**Inosine triphosphate pyrophosphatase (ITPA) in Macaca fascicularis**

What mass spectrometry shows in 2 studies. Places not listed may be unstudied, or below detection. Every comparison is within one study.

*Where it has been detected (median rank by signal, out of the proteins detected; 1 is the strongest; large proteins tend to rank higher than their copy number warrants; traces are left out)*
- liver | rank 1900 of 4300 (1 study)
- cerebral cortex | rank 2300 of 5300 (1 study)
- spinal cord | rank 3600 of 5200 (1 study)